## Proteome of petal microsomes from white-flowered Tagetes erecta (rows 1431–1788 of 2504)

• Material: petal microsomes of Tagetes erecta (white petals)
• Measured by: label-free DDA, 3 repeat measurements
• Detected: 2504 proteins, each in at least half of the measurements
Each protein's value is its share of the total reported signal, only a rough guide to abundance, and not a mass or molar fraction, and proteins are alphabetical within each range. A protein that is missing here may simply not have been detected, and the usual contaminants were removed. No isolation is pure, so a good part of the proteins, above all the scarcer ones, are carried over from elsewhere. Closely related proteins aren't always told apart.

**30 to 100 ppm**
• LOC110863881 – 30S ribosomal protein S13, chloroplastic
• LOC110864411 – short-chain dehydrogenase TIC 32, chloroplastic-like
• LOC110864535 – protein ABCI7, chloroplastic-like
• LOC110864657 – ABC transporter G family member 35-like
• LOC110864717 – vesicle-associated membrane protein 722-like
• LOC110864783 – uncharacterized protein LOC110864783 isoform X2
• LOC110864905 – uncharacterized protein LOC110864905
• LOC110865006 – MOB kinase activator-like 1A isoform X1
• LOC110865040 – ATP-dependent Clp protease proteolytic subunit 4, chloroplastic-like
• LOC110865103 – AP-1 complex subunit sigma-1-like
• LOC110865147 – chlorophyll a-b binding protein, chloroplastic
• LOC110865291 – FT-interacting protein 1-like
• LOC110865423 – guanylate-binding protein 5-like isoform X1
• LOC110865465 – eukaryotic initiation factor 4A-8
• LOC110865665 – 3-isopropylmalate dehydrogenase, chloroplastic-like
• LOC110865732 – germin-like protein subfamily 2 member 4
• LOC110865771 – auxin transporter-like protein 4 isoform X1
• LOC110865784 – probable inactive receptor kinase At5g58300
• LOC110865809 – putative 12-oxophytodienoate reductase 11
• LOC110865862 – uncharacterized protein LOC110865862
• LOC110865878 – uncharacterized protein LOC110865878
• LOC110865896 – cytochrome P450 98A3-like
• LOC110865979 – ATP-dependent zinc metalloprotease FTSH, chloroplastic
• LOC110867096 – probable calcium-binding protein CML49
• LOC110867179 – leucine-rich repeat receptor-like tyrosine-protein kinase PXC3
• LOC110867572 – SNF2 domain-containing protein CLASSY 3-like isoform X1
• LOC110867663 – translocase of chloroplast 120, chloroplastic
• LOC110867681 – delta(12) fatty acid desaturase FAD2
• LOC110867848 – ABC transporter F family member 3
• LOC110867993 – crooked neck-like protein 1
• LOC110868290 – basic leucine zipper and W2 domain-containing protein 2-like
• LOC110868562 – acetyl-coenzyme A synthetase, chloroplastic/glyoxysomal-like
• LOC110868580 – uncharacterized protein LOC110868580
• LOC110868627 – phosphoinositide phospholipase C 2-like isoform X1
• LOC110868674 – serine/threonine protein phosphatase 2A 57 kDa regulatory subunit B' theta isoform-like
• LOC110868740 – 6-phosphogluconate dehydrogenase, decarboxylating 3-like
• LOC110868748 – protein CROWDED NUCLEI 1-like
• LOC110869118 – uncharacterized protein LOC110869118 isoform X1
• LOC110869194 – beta-fructofuranosidase, soluble isoenzyme I-like
• LOC110870764 – serine carboxypeptidase 1-like
• LOC110871087 – vesicle-associated membrane protein 722
• LOC110871177 – 3-ketoacyl-CoA thiolase 2, peroxisomal-like
• LOC110871477 – xyloglucan galactosyltransferase MUR3
• LOC110871608 – 60S ribosomal protein L17-2-like
• LOC110871615 – uncharacterized protein LOC110871615
• LOC110871644 – inorganic phosphate transporter 2-1, chloroplastic
• LOC110871663 – putative GPI-anchor transamidase
• LOC110871735 – inactive leucine-rich repeat receptor-like serine/threonine-protein kinase At1g60630 isoform X1
• LOC110871885 – protein GDAP2 homolog
• LOC110871886 – probable leucine-rich repeat receptor-like protein kinase At1g35710
• LOC110871894 – heterodimeric geranylgeranyl pyrophosphate synthase small subunit, chloroplastic-like
• LOC110872312 – chaperone protein dnaJ 10-like
• LOC110872585 – actin-like
• LOC110872695 – multiple inositol polyphosphate phosphatase 1
• LOC110872721 – probable zinc metalloprotease EGY2, chloroplastic isoform X1
• LOC110872777 – DNA-directed RNA polymerases II, IV and V subunit 11
• LOC110872820 – probable calcium-binding protein CML13
• LOC110873040 – choline-phosphate cytidylyltransferase 2-like
• LOC110873074 – cysteine proteinase 15A-like
• LOC110873253 – eukaryotic translation initiation factor 3 subunit E-like
• LOC110873297 – heat shock protein 90-5, chloroplastic-like
• LOC110873365 – protein YIF1B-A-like
• LOC110873395 – DNA damage-repair/toleration protein DRT100-like
• LOC110873571 – GDSL esterase/lipase At5g33370-like
• LOC110873785 – calcium-dependent protein kinase SK5-like
• LOC110873805 – eukaryotic translation initiation factor 3 subunit L-like
• LOC110873940 – callose synthase 1-like
• LOC110876504 – G-type lectin S-receptor-like serine/threonine-protein kinase LECRK2 isoform X1
• LOC110877106 – probable lactoylglutathione lyase, chloroplastic
• LOC110877265 – vacuolar protein sorting-associated protein 20 homolog 2-like
• LOC110877653 – uncharacterized protein At1g04910-like
• LOC110877928 – chorismate synthase 1, chloroplastic-like
• LOC110877942 – pectin acetylesterase 12-like
• LOC110877950 – ribulose bisphosphate carboxylase/oxygenase activase, chloroplastic-like
• LOC110878034 – 3-isopropylmalate dehydratase large subunit, chloroplastic-like
• LOC110878310 – mitogen-activated protein kinase homolog NTF4
• LOC110878344 – altered inheritance of mitochondria protein 32-like
• LOC110878687 – protein CYPRO4
• LOC110878704 – epidermal growth factor receptor substrate 15-like
• LOC110878741 – transmembrane 9 superfamily member 3-like
• LOC110878812 – cycloartenol Synthase
• LOC110878963 – uncharacterized protein LOC110878963
• LOC110879137 – uncharacterized protein LOC110879137
• LOC110879321 – pyrroline-5-carboxylate reductase
• LOC110879369 – pheophytinase, chloroplastic
• LOC110879715 – probable xyloglucan 6-xylosyltransferase 5
• LOC110880022 – ribonuclease TUDOR 1-like
• LOC110880206 – ubiquitin carboxyl-terminal hydrolase 7-like
• LOC110880311 – uncharacterized protein LOC110880311 isoform X1
• LOC110882579 – probable LRR receptor-like serine/threonine-protein kinase At1g07650
• LOC110882721 – 40S ribosomal protein S14
• LOC110883036 – uncharacterized protein LOC110883036
• LOC110883409 – putative UPF0481 protein At3g02645
• LOC110883808 – uncharacterized protein LOC110883808
• LOC110884310 – CHD3-type chromatin-remodeling factor PICKLE-like
• LOC110884391 – protein PIN-LIKES 6
• LOC110884458 – acetyl-coenzyme A carboxylase carboxyl transferase subunit alpha, chloroplastic-like
• LOC110884632 – insulin-degrading enzyme-like 1, peroxisomal
• LOC110884831 – chaperone protein dnaJ A7A, chloroplastic-like
• LOC110884885 – uncharacterized protein LOC110884885
• LOC110885154 – pre-mRNA-processing protein 40A isoform X1
• LOC110885214 – DEAD-box ATP-dependent RNA helicase 20-like isoform X1
• LOC110885281 – methylthioribose kinase
• LOC110885332 – beta-ureidopropionase
• LOC110885336 – ultraviolet-B receptor UVR8
• LOC110885487 – ras-related protein RABD1-like
• LOC110885650 – polyadenylate-binding protein 2-like
• LOC110885811 – protein O-glucosyltransferase 1-like
• LOC110885816 – short-chain dehydrogenase TIC 32, chloroplastic-like isoform X1
• LOC110885822 – small nuclear ribonucleoprotein-associated protein B'-like
• LOC110885921 – ras-related protein RABH1e-like
• LOC110886068 – guanine nucleotide-binding protein subunit beta-2 isoform X2
• LOC110886072 – ATP-dependent Clp protease proteolytic subunit 6, chloroplastic isoform X1
• LOC110886077 – polyol transporter 5-like
• LOC110886259 – 3-ketoacyl-CoA synthase 10
• LOC110886444 – alanine aminotransferase 2-like
• LOC110886518 – nucleosome assembly protein 1
• LOC110886520 – nucleosome assembly protein 1
• LOC110886558 – uncharacterized protein LOC110886558
• LOC110886657 – uncharacterized protein LOC110886657
• LOC110886882 – ras-related protein Rab7
• LOC110886947 – uncharacterized protein LOC110886947
• LOC110889244 – alpha-galactosidase-like
• LOC110889525 – 26S proteasome non-ATPase regulatory subunit 2 homolog A-like
• LOC110889547 – magnesium-chelatase subunit ChlI, chloroplastic
• LOC110889645 – choline transporter protein 1-like
• LOC110889780 – polyphenol oxidase I, chloroplastic-like
• LOC110890037 – putative DUF21 domain-containing protein At3g13070, chloroplastic
• LOC110890212 – glycylpeptide N-tetradecanoyltransferase 1-like
• LOC110890265 – dnaJ protein homolog 1-like
• LOC110890413 – probable Xaa-Pro aminopeptidase P
• LOC110890423 – oxygen-evolving enhancer protein 3-2, chloroplastic-like
• LOC110890680 – diphosphomevalonate decarboxylase MVD2, peroxisomal
• LOC110890970 – lactoylglutathione lyase isoform X1
• LOC110891031 – patellin-3-like
• LOC110891197 – soluble inorganic pyrophosphatase 1-like
• LOC110891279 – cell division control protein 48 homolog D-like
• LOC110891352 – uncharacterized protein LOC110891352 isoform X1
• LOC110893777 – uncharacterized protein LOC110893777
• LOC110893793 – aspartate aminotransferase, cytoplasmic
• LOC110893893 – bifunctional purple acid phosphatase 26-like
• LOC110893903 – transmembrane 9 superfamily member 11-like
• LOC110894130 – peroxisomal adenine nucleotide carrier 1-like
• LOC110894141 – mannosyl-oligosaccharide 1,2-alpha-mannosidase MNS1-like
• LOC110894143 – ATP synthase subunit epsilon, mitochondrial-like
• LOC110894168 – peroxisomal (S)-2-hydroxy-acid oxidase GLO4-like
• LOC110894223 – heat shock 70 kDa protein 14-like
• LOC110894429 – putative clathrin assembly protein At2g01600
• LOC110894440 – acylamino-acid-releasing enzyme
• LOC110894649 – catalase-like
• LOC110894681 – translation initiation factor IF-2-like isoform X1
• LOC110894706 – U-box domain-containing protein 44-like
• LOC110894838 – malate dehydrogenase
• LOC110894842 – probable 1-deoxy-D-xylulose-5-phosphate synthase 2, chloroplastic
• LOC110894989 – ras-related protein RABF1
• LOC110895069 – alpha-glucan water dikinase 1, chloroplastic-like isoform X1
• LOC110895374 – probable cytosolic oligopeptidase A
• LOC110895497 – geranylgeranyl pyrophosphate synthase, chloroplastic-like
• LOC110895499 – leucine-rich repeat receptor-like serine/threonine-protein kinase BAM1
• LOC110895839 – serine--glyoxylate aminotransferase
• LOC110897313 – glycine-rich cell wall structural protein 2-like
• LOC110897331 – synaptotagmin-2-like isoform X1
• LOC110897380 – T-complex protein 1 subunit delta
• LOC110897469 – triosephosphate isomerase, chloroplastic-like
• LOC110897512 – 50S ribosomal protein L13, chloroplastic-like isoform X1
• LOC110897518 – trifunctional UDP-glucose 4,6-dehydratase/UDP-4-keto-6-deoxy-D-glucose 3,5-epimerase/UDP-4-keto-L-rhamnose-reductase RHM1-like
• LOC110897771 – FAM10 family protein At4g22670
• LOC110897902 – uncharacterized protein LOC110897902
• LOC110898034 – protein transport protein SEC13 homolog B-like
• LOC110898087 – heavy metal-associated isoprenylated plant protein 26-like
• LOC110898253 – cell division protein FtsZ homolog 2-2, chloroplastic-like isoform X1
• LOC110898392 – S-adenosylmethionine synthase 3-like
• LOC110898501 – protein NRT1/ PTR FAMILY 5.10-like
• LOC110898976 – protein DEK-like
• LOC110898987 – 65-kDa microtubule-associated protein 1-like
• LOC110899027 – protein NUCLEAR FUSION DEFECTIVE 4-like
• LOC110899042 – ALA-interacting subunit 3-like
• LOC110899391 – ABC transporter C family member 4-like
• LOC110899584 – puromycin-sensitive aminopeptidase-like isoform X1
• LOC110899931 – inosine-5'-monophosphate dehydrogenase 2-like
• LOC110903904 – chaperone protein ClpB3, chloroplastic-like
• LOC110903969 – uncharacterized protein LOC110903969
• LOC110904023 – protein IQ-DOMAIN 31-like
• LOC110904037 – H/ACA ribonucleoprotein complex subunit 4-like
• LOC110904081 – uridine kinase-like protein 1, chloroplastic
• LOC110904332 – 5-methyltetrahydropteroyltriglutamate--homocysteine methyltransferase 2
• LOC110904418 – T-complex protein 1 subunit gamma-like
• LOC110904490 – basic leucine zipper and W2 domain-containing protein 2-like isoform X1
• LOC110904579 – N-terminal acetyltransferase A complex auxiliary subunit NAA15-like
• LOC110904586 – pyridoxal 5'-phosphate synthase-like subunit PDX1.2
• LOC110904834 – 17.8 kDa class I heat shock protein-like
• LOC110904847 – protein argonaute 4-like isoform X1
• LOC110904901 – phosphoinositide phospholipase C 6-like isoform X1
• LOC110904916 – sedoheptulose-1,7-bisphosphatase, chloroplastic-like
• LOC110904956 – uncharacterized aarF domain-containing protein kinase At5g05200, chloroplastic
• LOC110908120 – 50S ribosomal protein L13, chloroplastic-like
• LOC110908135 – ABC transporter B family member 13-like
• LOC110908442 – ferredoxin--NADP reductase, root-type isozyme, chloroplastic
• LOC110908559 – UDP-glucuronate 4-epimerase 6-like
• LOC110908720 – phenylalanine--tRNA ligase alpha subunit, cytoplasmic-like
• LOC110908920 – probable fructokinase-6, chloroplastic
• LOC110909005 – phospho-2-dehydro-3-deoxyheptonate aldolase 2, chloroplastic-like
• LOC110909040 – casein kinase II subunit alpha-2
• LOC110909189 – auxin response factor 8-like isoform X1
• LOC110909293 – coatomer subunit beta-1-like
• LOC110909897 – glycerol-3-phosphate 2-O-acyltransferase 6-like
• LOC110909919 – GTP-binding protein SAR1A-like
• LOC110909997 – receptor-like protein kinase FERONIA
• LOC110910010 – auxin transport protein BIG
• LOC110910115 – beta-glucosidase 11-like isoform X2
• LOC110910366 – UBP1-associated protein 2A-like
• LOC110910493 – 1-aminocyclopropane-1-carboxylate oxidase 3
• LOC110910525 – pyruvate kinase isozyme A, chloroplastic-like
• LOC110910680 – asparagine synthetase [glutamine-hydrolyzing] 2
• LOC110911044 – 26S proteasome non-ATPase regulatory subunit 8 homolog A-like
• LOC110911203 – probable protein S-acyltransferase 7
• LOC110911244 – glucose-6-phosphate 1-dehydrogenase, cytoplasmic isoform-like
• LOC110911485 – flavone 3'-O-methyltransferase 1
• LOC110911552 – pyruvate kinase, cytosolic isozyme-like
• LOC110911590 – translocase of chloroplast 120, chloroplastic-like isoform X1
• LOC110911784 – DNA damage-binding protein 1
• LOC110911933 – UDP-N-acetylglucosamine diphosphorylase 1-like isoform X1
• LOC110912004 – 4-alpha-glucanotransferase, chloroplastic/amyloplastic isoform X1
• LOC110912097 – protein CELLULOSE SYNTHASE INTERACTIVE 1-like
• LOC110912264 – probable LRR receptor-like serine/threonine-protein kinase At5g10290 isoform X1
• LOC110912548 – probable serine/threonine-protein kinase At5g41260
• LOC110912640 – suppressor of mec-8 and unc-52 protein homolog 1-like isoform X1
• LOC110912671 – ruvB-like 2
• LOC110912874 – PTI1-like tyrosine-protein kinase 3
• LOC110913032 – macrophage erythroblast attacher-like
• LOC110913158 – monosaccharide-sensing protein 2-like
• LOC110913581 – uncharacterized protein LOC110913581
• LOC110914481 – uncharacterized protein LOC110914481
• LOC110914646 – clathrin heavy chain 1-like
• LOC110914699 – THO complex subunit 5B
• LOC110914993 – heat shock protein 90-5, chloroplastic-like
• LOC110915083 – glycine-rich RNA-binding protein 2, mitochondrial-like
• LOC110915157 – serine/threonine-protein phosphatase 2A 65 kDa regulatory subunit A beta isoform-like
• LOC110915200 – carbamoyl-phosphate synthase small chain, chloroplastic-like
• LOC110915206 – probable cadmium/zinc-transporting ATPase HMA1, chloroplastic
• LOC110915266 – succinate dehydrogenase [ubiquinone] flavoprotein subunit 1, mitochondrial
• LOC110915327 – DNA-directed RNA polymerases II, IV and V subunit 3-like
• LOC110915451 – lysophospholipid acyltransferase LPEAT1-like isoform X1
• LOC110915474 – UDP-arabinopyranose mutase 1-like
• LOC110915595 – thioredoxin reductase NTRB-like
• LOC110915725 – trafficking protein particle complex II-specific subunit 120 homolog
• LOC110915876 – sugar transporter ERD6-like 6
• LOC110915966 – ubiquitin domain-containing protein 1-like isoform X1
• LOC110916109 – MICOS complex subunit MIC60
• LOC110916374 – protein DEFECTIVE IN EXINE FORMATION 1
• LOC110916704 – DNA topoisomerase 1 beta-like
• LOC110917413 – probable methyltransferase PMT13
• LOC110917666 – UDP-glucuronate 4-epimerase 3-like
• LOC110918197 – malate dehydrogenase, chloroplastic-like
• LOC110918320 – transmembrane 9 superfamily member 11-like
• LOC110918356 – protein DEK isoform X1
• LOC110918509 – phosphatidate cytidylyltransferase 1-like
• LOC110918607 – ATP-dependent Clp protease proteolytic subunit-related protein 1, chloroplastic
• LOC110918635 – 1-deoxy-D-xylulose 5-phosphate reductoisomerase, chloroplastic-like
• LOC110918791 – malonate--CoA ligase isoform X1
• LOC110919081 – SEC12-like protein 2
• LOC110920031 – basic transcription factor 3-like
• LOC110920193 – cytochrome P450 89A2-like
• LOC110920631 – carbonic anhydrase 2 isoform X1
• LOC110920760 – probable prolyl 4-hydroxylase 7 isoform X1
• LOC110920801 – chaperone protein dnaJ 15-like
• LOC110920857 – enoyl-[acyl-carrier-protein] reductase
• LOC110920867 – uncharacterized protein LOC110920867
• LOC110920989 – tubulin beta chain-like
• LOC110921126 – ribose-phosphate pyrophosphokinase 4-like
• LOC110921373 – ferritin-4, chloroplastic-like
• LOC110921860 – chromatin structure-remodeling complex protein SYD isoform X1
• LOC110922170 – 40S ribosomal protein S3-1-like
• LOC110922281 – DEAD-box ATP-dependent RNA helicase 6-like
• LOC110922421 – probable serine/threonine-protein kinase PBL19
• LOC110922752 – glycerol-3-phosphate dehydrogenase SDP6, mitochondrial-like
• LOC110922834 – probable metal-nicotianamine transporter YSL6
• LOC110923143 – phosphoribulokinase, chloroplastic
• LOC110923304 – eukaryotic peptide chain release factor GTP-binding subunit ERF3A-like
• LOC110923331 – triosephosphate isomerase, chloroplastic-like
• LOC110923354 – inositol-phosphate phosphatase-like
• LOC110923493 – prohibitin-1, mitochondrial-like isoform X1
• LOC110925218 – photosystem II 22 kDa protein, chloroplastic-like
• LOC110925465 – phenylalanine ammonia-lyase-like
• LOC110925667 – uricase-2
• LOC110925673 – UDP-galactose/UDP-glucose transporter 1-like
• LOC110926078 – aldo-keto reductase family 4 member C10-like
• LOC110926105 – uncharacterized protein LOC110926105
• LOC110926184 – spermidine synthase 1
• LOC110926203 – mannosyl-oligosaccharide glucosidase GCS1
• LOC110926229 – glutamate--cysteine ligase, chloroplastic
• LOC110926315 – uncharacterized protein LOC110926315
• LOC110926440 – peptidyl-prolyl cis-trans isomerase CYP38, chloroplastic
• LOC110927175 – annexin D5-like isoform X1
• LOC110927183 – importin-5-like
• LOC110927198 – tubulin alpha-3 chain
• LOC110927344 – ammonium transporter 1 member 1-like
• LOC110927530 – neutral ceramidase 1-like
• LOC110928568 – ferredoxin-dependent glutamate synthase, chloroplastic
• LOC110928686 – calmodulin-binding receptor-like cytoplasmic kinase 3
• LOC110928859 – nucleoid-associated protein At4g30620, chloroplastic-like
• LOC110928885 – endoglucanase 25-like
• LOC110929070 – uncharacterized protein LOC110929070
• LOC110929165 – 26S proteasome regulatory subunit S10B homolog B
• LOC110929318 – probable linoleate 9S-lipoxygenase 5
• LOC110929428 – trifunctional UDP-glucose 4,6-dehydratase/UDP-4-keto-6-deoxy-D-glucose 3,5-epimerase/UDP-4-keto-L-rhamnose-reductase RHM1
• LOC110929717 – syntaxin-52-like
• LOC110929744 – cytochrome b6-f complex iron-sulfur subunit, chloroplastic-like
• LOC110929813 – ATP-dependent zinc metalloprotease FTSH 12, chloroplastic
• LOC110930020 – probable serine/threonine-protein phosphatase 2A regulatory subunit B'' subunit TON2
• LOC110930195 – uncharacterized protein LOC110930195
• LOC110930199 – arginine--tRNA ligase, cytoplasmic-like isoform X1
• LOC110930329 – uncharacterized protein LOC110930329 isoform X1
• LOC110930512 – puromycin-sensitive aminopeptidase-like
• LOC110930530 – ABC transporter D family member 1 isoform X1
• LOC110930545 – poly(U)-specific endoribonuclease-B-like isoform X1
• LOC110930590 – elongation factor G-2, chloroplastic
• LOC110930594 – cytochrome P450 76C1-like
• LOC110930606 – 50S ribosomal protein L3, chloroplastic
• LOC110930620 – probable methyltransferase PMT26
• LOC110930781 – oxygen-dependent coproporphyrinogen-III oxidase, chloroplastic
• LOC110931061 – K(+) efflux antiporter 2, chloroplastic-like
• LOC110932038 – mitochondrial outer membrane protein porin 2-like
• LOC110934128 – probable LRR receptor-like serine/threonine-protein kinase At1g07650
• LOC110935576 – NADP-dependent malic enzyme, chloroplastic
• LOC110935617 – coatomer subunit beta'-1-like isoform X1
• LOC110935895 – probable aspartyl aminopeptidase
• LOC110936057 – uncharacterized protein LOC110936057
• LOC110936135 – succinate dehydrogenase subunit 5, mitochondrial
• LOC110937064 – fumarate hydratase 1, mitochondrial
• LOC110937297 – vacuolar protein sorting-associated protein 32 homolog 2-like
• LOC110937444 – 187-kDa microtubule-associated protein AIR9 isoform X1
• LOC110937588 – methylenetetrahydrofolate reductase 1-like
• LOC110937729 – transducin beta-like protein 2
• LOC110937833 – actin-related protein 7
• LOC110937996 – NADPH-dependent aldo-keto reductase, chloroplastic-like
• LOC110938149 – uncharacterized protein LOC110938149
• LOC110938207 – diaminopimelate decarboxylase 1, chloroplastic-like
• LOC110940025 – heat shock cognate 70 kDa protein 2-like
• LOC110940251 – squalene monooxygenase-like
• LOC110940430 – transmembrane 9 superfamily member 7-like
• LOC110940927 – ABC transporter G family member 35-like
• LOC110940993 – calcium-dependent protein kinase 1-like
• LOC110941101 – dihydrolipoyllysine-residue acetyltransferase component 1 of pyruvate dehydrogenase complex, mitochondrial
• LOC110941282 – TOM1-like protein 1
• LOC110941393 – non-specific lipid-transfer protein-like 1
• LOC110941463 – uncharacterized membrane protein At1g75140-like
• LOC110941782 – respiratory burst oxidase homolog protein C-like
• LOC110941948 – serine protease SPPA, chloroplastic
• LOC110941992 – uncharacterized protein LOC110941992
• LOC110942041 – NAD(P)H dehydrogenase (quinone) FQR1-like
• LOC110942153 – DNA damage-inducible protein 1-like
• LOC110942199 – dnaJ protein ERDJ3B-like
• LOC110942327 – protein S-acyltransferase 8-like isoform X1
• LOC110942386 – probable pectin methyltransferase QUA2
• LOC110942411 – succinate dehydrogenase subunit 6, mitochondrial
• LOC110944299 – secretory carrier-associated membrane protein 2-like isoform X1
• rps4 – Small ribosomal subunit protein uS4c